== SAOUHSC_00175 (Multiple sugar-binding transport ATP-binding protein, putative), Staphylococcus aureus ==

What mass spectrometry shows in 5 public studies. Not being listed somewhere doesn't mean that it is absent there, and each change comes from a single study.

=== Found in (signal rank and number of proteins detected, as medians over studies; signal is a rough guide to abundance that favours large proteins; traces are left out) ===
- cultured cells — #770 of 1600 (4 studies, 610 to 1100)

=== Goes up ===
- Staphylococcus aureus USA300 JE2 strains grown in Mueller-Hinton broth; monensin-resistant mutant 1 vs susceptible parent strain: 1.8× (n=2)
- Staphylococcus aureus USA300 JE2 strains grown in Mueller-Hinton broth; monensin-resistant mutant 2 vs susceptible parent strain: 4.2× (n=2)
- Staphylococcus aureus USA300 JE2 strains grown in Mueller-Hinton broth; monensin-resistant mutant 4 vs susceptible parent strain: 1.9× (n=2)

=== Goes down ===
- Staphylococcus aureus cultures exposed to acidic DMEM; pknB deletion vs wild type: 1.6× (n=4)